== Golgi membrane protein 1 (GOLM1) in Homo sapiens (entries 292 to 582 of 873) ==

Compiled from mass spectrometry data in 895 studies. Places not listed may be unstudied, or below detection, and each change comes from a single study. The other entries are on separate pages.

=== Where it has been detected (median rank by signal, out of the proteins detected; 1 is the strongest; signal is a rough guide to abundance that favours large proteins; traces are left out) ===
NCI-H1568 cells	#3000 of 7200 (1 study)
AC16 cells	#2800 of 6500 (2 studies, 2400 to 3300)
Ewing sarcoma cells	#3000 of 7300 (1 study)
synovial fibroblasts	#2200 of 4100 (2 studies, 610 to 3900)
BJ-5ta cells	#2800 of 6400 (1 study)
HPNE cells	#2500 of 4900 (1 study)
NCI-H292 cells	#2700 of 6000 (1 study)
fibroblasts (Homo sapiens with Human betaherpesvirus 5)	#2900 of 6900 (1 study)
1321N1 cells	#3700 of 11000 (1 study)
NCI-H660 cells	#3400 of 9500 (1 study)
ACH-3P cells	#1800 of 2600 (1 study)
brainstem organoids	#1900 of 3000 (1 study)
Kasumi-1 cells	#2500 of 5000 (2 studies, 2400 to 2600)
bronchial epithelial cells	#2400 of 4600 (2 studies, 1200 to 3600)
iPSC-derived astrocytes	#2800 of 6100 (2 studies, 1900 to 3600)
SaOS-2 cells	#2600 of 5400 (2 studies)
spleen	#2000 of 3200 (1 study)
SW1463 cells	#3300 of 8600 (1 study)
coronary artery smooth muscle cells	#2300 of 4000 (1 study)
451Lu cells	#2300 of 4000 (1 study)
QBI-293 cells	#3000 of 7000 (1 study)
SIG-M5 cells	#2800 of 5800 (1 study)
monocyte-derived macrophages	#2800 of 5900 (3 studies, 2500 to 3900)
liver	#2500 of 4600 (5 studies, 1000 to 3400)
soleus muscle	#2800 of 5800 (1 study)
SCC61 cells	#2100 of 3300 (1 study)
skull bone marrow	#2400 of 4300 (1 study)
HFFF2 cells (Homo sapiens with Human betaherpesvirus 5)	#3000 of 6800 (1 study)
lymphoma cell lines	#3500 of 9100 (1 study)
colorectal adenoma	#2600 of 5200 (2 studies, 2300 to 2900)
cancer-associated fibroblasts	#2900 of 6400 (1 study)
PANC-1 cells	#3100 of 7200 (4 studies, 1700 to 4300)
MM.1S cells	#2900 of 6100 (4 studies, 1700 to 4100)
LGG275 astrocytoma cells	#2700 of 5300 (1 study)
Flp-In 293 cells	#3200 of 7700 (1 study)
Merkel cell carcinoma xenograft tumor (Homo sapiens with Mus musculus)	#3800 of 11000 (1 study)
THP-1 cells	#2900 of 6100 (10 studies, middle half 2000 to 3300)
KM12C cells	#3100 of 6800 (1 study)
HEK293 cells	#3100 of 7000 (32 studies, middle half 2000 to 3700)
transplanted colon organoids	#2500 of 4700 (1 study)
AsPC-1 cells	#3000 of 6700 (1 study)
trophectoderm-like cells	#3500 of 8600 (1 study)
HaCaT cells (Homo sapiens with Human alphaherpesvirus 1)	#2800 of 5800 (1 study)
neural stem cells	#3400 of 8400 (2 studies, 3100 to 3800)
SKM-1 cells	#2900 of 6000 (1 study)
OCI-AML3 cells	#2700 of 5100 (2 studies, 2600 to 2700)
WPMY-1 cells	#2100 of 3100 (1 study)
TIG-3 cells	#3100 of 6700 (1 study)
iPSC-derived myoblasts	#2900 of 5700 (1 study)
SW620 cells	#3300 of 7300 (2 studies, 2700 to 3800)
adipose-derived stem cells	#2100 of 3100 (1 study)
293T cells (Homo sapiens with Severe acute respiratory syndrome coronavirus 2)	#3300 of 7600 (1 study)
brain organoids (Homo sapiens with Oropouche virus)	#2800 of 5200 (1 study)
HEK293A cells	#2500 of 4400 (1 study)
293T cells	#3300 of 7600 (1 study)
SiHa cells (Homo sapiens with Human papillomavirus type 16)	#2400 of 3900 (1 study)
blastocyst	#2900 of 5800 (1 study)
astrocytes (Homo sapiens with Human immunodeficiency virus 1 with Severe acute respiratory syndrome coronavirus 2)	#2900 of 5600 (1 study)
HFFF2 cells	#3200 of 6700 (1 study)
aortic endothelial cells	#3600 of 8600 (1 study)
brain endothelial cells	#3600 of 8500 (1 study)
urothelial cells (Homo sapiens with BK polyomavirus)	#3400 of 7500 (1 study)
MDA-MB-415 cells	#2500 of 4000 (1 study)
urothelial cells	#3400 of 7500 (1 study)
vertebra bone marrow	#2900 of 5400 (1 study)
kidney organoids	#2500 of 3800 (2 studies, 2400 to 2500)
JSQ-3 cells	#2300 of 3300 (1 study)
cervical squamous cell carcinoma cells	#3200 of 6300 (1 study)
colon cancer cells	#3100 of 6100 (1 study)
U2OS cells	#3300 of 6700 (11 studies, middle half 2900 to 3800)
SD-1 cells	#3000 of 5700 (1 study)
pancreatic stellate cells	#2600 of 4200 (1 study)
pancreatic cancer cell lines	#2400 of 3500 (1 study)
RPTEC/TERT1 cells	#2500 of 4000 (1 study)
jejunal mucosa	#3200 of 6400 (1 study)
umbilical vein endothelial cells	#3100 of 5900 (3 studies, 2300 to 3800)
astrocytes (Homo sapiens with Severe acute respiratory syndrome coronavirus 2)	#3000 of 5600 (1 study)
HLE-B3 cells	#2800 of 4600 (1 study)
RD cells	#3600 of 7700 (2 studies, 2800 to 4300)
jejunal enterocytes	#3200 of 6200 (1 study)
OVCAR-8 cells	#3300 of 6300 (2 studies, 3000 to 3600)
RH36 cells	#2700 of 4300 (1 study)
HEK293T cells	#3300 of 6400 (23 studies, middle half 2400 to 4100)
lung endothelial cells	#3800 of 8500 (1 study)
exocrine pancreas	#3100 of 5800 (2 studies, 3000 to 3300)
AMO-1 cells	#3000 of 5300 (1 study)
143B cells	#2800 of 4500 (1 study)
RPMI-8226 cells	#3200 of 6200 (2 studies, 2200 to 4300)
D283 Med cells	#4000 of 9600 (1 study)
breast	#3300 of 6600 (2 studies, 3000 to 3700)
glioblastoma cells	#3500 of 7200 (3 studies, 1600 to 4100)
dermal microvascular endothelial cells	#3400 of 6700 (2 studies, 2700 to 4000)
skin fibroblasts	#2800 of 4500 (3 studies, 870 to 3800)
dermal fibroblasts	#3200 of 5800 (4 studies, 2900 to 4000)
SUM159PT cells	#3100 of 5600 (5 studies, 2200 to 3400)
thyroid gland	#2700 of 4100 (2 studies, 2400 to 3000)
pluripotent stem cell-derived neurons	#2600 of 4100 (1 study)
HAP1 cells	#3500 of 7100 (10 studies, middle half 2500 to 4000)
kidney endothelial cells	#3800 of 8500 (1 study)
kidney tubules	#2900 of 5000 (1 study)
patient-derived glioblastoma cells	#2700 of 4100 (1 study)
CuFi-5 cells	#2500 of 3700 (1 study)
OV81.2 cells	#3600 of 7200 (1 study)
HCC1937 cells	#2700 of 4100 (1 study)
SH-SY5Y cells	#3900 of 8400 (9 studies, middle half 3300 to 5000)
IGROV1 cells	#3100 of 5200 (1 study)
kidney cortex	#3300 of 6200 (1 study)
MNT-1 cells	#3200 of 5800 (2 studies, 1700 to 4800)
medulloblastoma	#3800 of 7700 (2 studies, 3100 to 4400)
LP-1 cells	#3900 of 8100 (1 study)
MCF7 cells	#3800 of 7800 (9 studies, middle half 2300 to 4800)
UM-UC-3 cells	#3100 of 5200 (1 study)
astrocytes	#2700 of 4000 (3 studies, 1400 to 3200)
MD55A3 cells	#3800 of 7700 (1 study)
EA.hy926 cells	#3900 of 7900 (2 studies, 3100 to 4700)
MCF10A cells	#3700 of 7200 (5 studies, 3100 to 3800)
MDA-MB-231-LM2 cells	#3300 of 5600 (1 study)
MRC-5 cells	#3400 of 5900 (1 study)
MIA PaCa-2 cells	#3400 of 6100 (8 studies, middle half 3100 to 3600)
keratinocytes	#2900 of 4300 (1 study)
CA1 region of hippocampus	#3200 of 5300 (1 study)
iPSC-derived cardiomyocyte differentiation culture	#2900 of 4400 (1 study)
retinal pigment epithelium	#3800 of 7100 (1 study)
MRC-5 cells (Homo sapiens with Simian adenovirus Y25 with Severe acute respiratory syndrome coronavirus 2)	#3400 of 5900 (1 study)
LX-2 cells	#3800 of 7300 (2 studies, 3600 to 4000)
LUHMES cells	#3100 of 4700 (2 studies, 2400 to 3800)
liver endothelial cells	#4200 of 8400 (1 study)
skin tumor	#3700 of 6500 (1 study)
perirhinal cortex	#3200 of 4900 (1 study)
melanoma	#3900 of 7400 (2 studies, 3800 to 4100)
KM12L4a cells	#3400 of 5600 (1 study)
T24 cells	#4000 of 7700 (2 studies, 2900 to 5200)
cardiac endothelial cells	#4200 of 8400 (1 study)
MelJuSo cells	#3800 of 6700 (1 study)
blood outgrowth endothelial cells	#4200 of 8300 (1 study)
HUVEC-CS cells	#3600 of 5900 (1 study)
cancer cell lines	#3900 of 6900 (2 studies, 3700 to 4000)
U-87 MG cells	#4100 of 7900 (2 studies, 3400 to 4800)
bone marrow plasma cells	#3600 of 5900 (1 study)
SK-N-BE(2) cells	#3800 of 6600 (2 studies, 3500 to 4000)
entorhinal cortex	#3200 of 4800 (1 study)
BT40 cells	#3200 of 4600 (1 study)
BLM cells	#4100 of 7700 (1 study)
bronchial epithelial cells (Homo sapiens with Severe acute respiratory syndrome coronavirus 2)	#3400 of 5400 (1 study)
high-grade glioma	#3200 of 4600 (1 study)
THP-1 macrophages	#3500 of 5500 (6 studies, 2200 to 4800)
hippocampus	#3400 of 5000 (2 studies, 3100 to 3600)
BT-474 cells	#4100 of 7300 (2 studies, 2600 to 5600)
OVSAHO cells	#3400 of 5000 (1 study)
SK-MEL-147 cells	#4300 of 8000 (1 study)
iPSC-derived dopaminergic neurons	#4500 of 8800 (1 study)
trophoblast stem cells	#3500 of 5200 (2 studies, 2900 to 4200)
BE(2)-C cells	#4200 of 7400 (1 study)
HepG2 cells	#4000 of 6500 (2 studies, 2200 to 5700)
brain	#3700 of 5700 (2 studies, 3500 to 3900)
medulloblastoma tumor	#4500 of 8300 (1 study)
hippocampal graft (Homo sapiens with Mus musculus)	#4300 of 7600 (1 study)
H4 cells	#3500 of 5100 (1 study)
LM3 cells	#3600 of 5300 (1 study)
bronchial epithelial cells (Homo sapiens with Severe acute respiratory syndrome-related coronavirus)	#3700 of 5400 (1 study)
endothelial colony forming cells	#4600 of 8300 (1 study)
SK-N-BE(2) cells (Homo sapiens with Human alphaherpesvirus 3)	#3800 of 5600 (1 study)
placenta barrier model	#4200 of 7000 (1 study)
cerebral cortex	#3900 of 6200 (2 studies, 3400 to 4500)
A2780 cells	#4400 of 7600 (2 studies, 3800 to 5000)
RS4;11 cells	#3900 of 5800 (1 study)
AML cells	#4100 of 6600 (1 study)
MEG-01 cells	#4400 of 7400 (1 study)
liver metastasis	#4300 of 7000 (1 study)
OPM-2 cells	#4600 of 8100 (1 study)
iPSC-derived macrophages	#4900 of 9100 (1 study)
sperm	#4300 of 6800 (2 studies, 2600 to 6000)
peripheral blood mononuclear cells	#4100 of 6300 (2 studies, 3700 to 4500)
SK-MEL-2 cells	#4300 of 6600 (1 study)
HFF-1 cells	#4500 of 7200 (2 studies, 3700 to 5300)
NCI-H2030 cells	#4200 of 6200 (1 study)
Hep3B2.1-7 cells	#4300 of 6600 (1 study)
NALM-6 cells	#4800 of 8100 (1 study)
LPS141 cells	#4400 of 6600 (1 study)
microglia	#4600 of 7200 (1 study)
head and neck squamous cell carcinoma tumor	#5300 of 9200 (1 study)
IMR-90 cells	#4800 of 7500 (1 study)
iPSC-derived midbrain progenitor cells	#4500 of 6700 (1 study)
Jurkat cells	#5000 of 7700 (3 studies, 600 to 5400)
HFFF-TERT fibroblasts (Homo sapiens with Human betaherpesvirus 5)	#5300 of 7800 (1 study)

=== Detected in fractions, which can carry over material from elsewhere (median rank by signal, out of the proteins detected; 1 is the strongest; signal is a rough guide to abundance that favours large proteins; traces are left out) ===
iPSC-derived astrocytes, culture medium	#30 of 3100 (1 study)
nasal epithelial cells, mucus	#39 of 4000 (1 study)
THP-1 cells, culture medium	#33 of 2000 (1 study)
colorectal cancer cell lines, culture medium	#62 of 4100 (1 study)
RKO cells, culture medium	#50 of 2200 (1 study)
A549 cells, culture medium	#41 of 1400 (3 studies, 30 to 140)
LS1034 cells, culture medium	#97 of 5700 (1 study)
MIA PaCa-2 cells, culture medium	#68 of 2500 (3 studies, 26 to 69)
HEK293 cells, culture medium	#62 of 1900 (2 studies, 59 to 66)
BxPC-3 cells, culture medium	#81 of 2600 (1 study)
bronchial epithelial cells, mucus	#100 of 4000 (1 study)
pancreatic cancer cell lines, culture medium	#100 of 2900 (2 studies, 98 to 110)
iPSC-derived cardiomyocytes, culture medium	#76 of 1500 (1 study)
Capan-2 cells, culture medium	#51 of 560 (1 study)
HCC4018 cells, culture medium	#89 of 1500 (1 study)
pancreatic stellate cells, culture medium	#82 of 1100 (1 study)
MHCC97L cells, culture medium	#86 of 1100 (1 study)
SW1573 cells, culture medium	#82 of 970 (1 study)
HCC4006 cells, culture medium	#82 of 850 (1 study)
H2228 cells, culture medium	#100 of 1300 (1 study)
SW480 cells, culture medium	#170 of 3700 (2 studies, 130 to 210)
1411H cells, culture medium	#91 of 990 (1 study)
H1975 cells, culture medium	#88 of 920 (2 studies, 68 to 110)
cancer-associated fibroblasts, culture medium	#200 of 4100 (1 study)
Caco-2 cells, culture medium	#150 of 2200 (1 study)
HEK293T cells, culture medium	#140 of 1600 (1 study)
lung cancer cell lines, culture medium	#230 of 4100 (1 study)
WI-26 fibroblasts, culture medium	#160 of 2000 (1 study)
Man-13 embryonic stem cells, culture medium	#180 of 2300 (1 study)
NCI-H2081 cells, culture medium	#150 of 1400 (1 study)
A549 cells, early endosomes (Homo sapiens with Influenza A virus)	#370 of 7400 (1 study)
MDA-MB-231 cells, culture medium	#230 of 2800 (2 studies, 160 to 300)
colorectal cancer organoids, culture medium	#260 of 3700 (1 study)
SK-BR-3 cells, membranes	#230 of 2500 (1 study)
cerebrospinal fluid, depleted of abundant proteins	#180 of 1500 (2 studies, 140 to 210)
adipose-derived stem cells, culture medium	#120 of 700 (1 study)
SUIT-2 cells, culture medium	#200 of 1900 (1 study)
HCC4011 cells, culture medium	#140 of 850 (1 study)
HEK293T cells, REEP5-positive ER membrane vesicles	#290 of 3700 (1 study)
T-47D cells, extracellular vesicles	#130 of 690 (1 study)
HEK293T cells, extracellular vesicles	#290 of 3400 (2 studies, 24 to 560)
RL95-2 cells, extracellular vesicles	#200 of 1400 (1 study)
blood plasma, depleted of abundant proteins	#170 of 1100 (7 studies, 73 to 570)
KM12L4a cells, culture medium	#280 of 2700 (1 study)
HCT116 cells, culture medium	#270 of 2400 (2 studies, 230 to 320)
fibroblasts, culture medium	#200 of 1300 (1 study)
RPE-1 cells, culture medium	#120 of 410 (1 study)
osteochondral explant culture medium, culture medium	#120 of 450 (1 study)
bronchoalveolar lavage fluid, depleted of abundant proteins	#230 of 1700 (1 study)
H3255 cells, culture medium	#170 of 840 (1 study)
neuroblastoma tumoroids, culture medium	#200 of 1200 (1 study)
bronchial epithelial cells, apical secretome	#130 of 500 (1 study)
amniotic fluid, depleted of abundant proteins (Homo sapiens with Human cytomegalovirus)	#190 of 960 (1 study)
LoVo cells, culture medium	#290 of 2100 (1 study)
ARPE-19 cells, late endosomes	#320 of 2400 (1 study)
PANC-1 cells, culture medium	#270 of 1600 (3 studies, 75 to 290)
mesenchymal stromal cells, extracellular vesicles	#320 of 2200 (1 study)
HS-5 cells, culture medium	#310 of 1900 (1 study)
H522 cells, culture medium	#260 of 1300 (1 study)
A549 cells, late endosomes (Homo sapiens with Influenza A virus)	#620 of 7200 (1 study)
HEK293T cells, lysosomes	#370 of 2600 (1 study)
PANC-1 cells, cell surface	#290 of 1400 (1 study)
NCI-H358 tumoroids, extracellular matrix extract	#380 of 2500 (1 study)
ARPE-19 cells, early endosomes	#390 of 2600 (1 study)
neuroblastoma xenograft, plasma membrane	#510 of 4300 (1 study)
pancreatic ductal adenocarcinoma cells, secretome	#440 of 3100 (1 study)
metastatic melanoma tissue, extracellular vesicles	#620 of 6000 (1 study)
H1650 cells, culture medium	#220 of 730 (1 study)
induced pluripotent stem cells, mitochondria-enriched membranes	#470 of 3300 (1 study)
plasma cells, cell surface	#480 of 3500 (1 study)
MDA-MB-231 cells, extracellular vesicles	#360 of 1900 (1 study)
pancreatic cancer stem cells, culture medium	#310 of 1400 (1 study)
Caco-2 cells, membranes	#440 of 2600 (1 study)
bone marrow mesenchymal stromal cells, culture medium	#380 of 1900 (1 study)
AsPC-1 cells, culture medium	#330 of 1300 (1 study)
IMR-5 cells, plasma membrane	#610 of 4500 (1 study)
HBEC34-KT cells, culture medium	#340 of 1400 (1 study)
OVCAR-8 cells, cell surface	#340 of 1300 (1 study)
HNSCC cell lines, culture medium	#520 of 3000 (1 study)
3D bone model, culture medium	#470 of 2300 (1 study)
glioblastoma cells, mitochondria-associated membranes	#860 of 7500 (1 study)
cerebrospinal fluid, bead-enriched fraction	#380 of 1500 (1 study)
HUVEC, culture medium	#560 of 3100 (1 study)
rhabdomyosarcoma cells, membranes	#670 of 4500 (1 study)
JEG-3 cells, extracellular vesicles	#410 of 1600 (1 study)
LoVo cells, extracellular vesicles	#460 of 2000 (1 study)
induced pluripotent stem cells, culture medium	#420 of 1600 (1 study)
glioblastoma cells, culture medium	#510 of 2300 (1 study)
pancreatic cancer cells, culture medium	#390 of 1300 (1 study)
SH-SY5Y cells, cell surface	#530 of 2300 (1 study)
PNT2 cells, membranes	#610 of 3000 (1 study)
HEK293T cells, SEC61b-positive ER membrane vesicles	#460 of 1700 (1 study)
NCI-H358 cells in decellularized lung scaffold, extracellular matrix extract (Homo sapiens with Rattus norvegicus)	#620 of 3000 (1 study)
JEG-3 cells, extracellular vesicles (Homo sapiens with Zika virus)	#470 of 1600 (1 study)
HEK293T cells, microsomes	#970 of 6400 (1 study)
RPMI 8226 cells, cell surface	#690 of 2900 (2 studies, 580 to 800)
HEK293 cells, mitochondria	#770 of 3400 (5 studies, 520 to 950)
myotubes, culture medium	#690 of 2500 (1 study)
retinal pigment epithelium, mitochondria-enriched fraction	#900 of 4100 (1 study)
HCT116 cells, membranes	#880 of 3800 (1 study)
AMO-1 cells, cell surface	#750 of 2800 (2 studies, 640 to 860)
MDA-MB-468 cells, culture medium	#720 of 2400 (1 study)
SH-SY5Y cells, plasma membrane	#1000 of 4600 (1 study)
MDA-MB-231 cells, membranes	#1000 of 4300 (1 study)
HEK293 cells, soluble fraction	#1100 of 4300 (1 study)
16HBE14o- cells, microvesicles	#1100 of 3800 (1 study)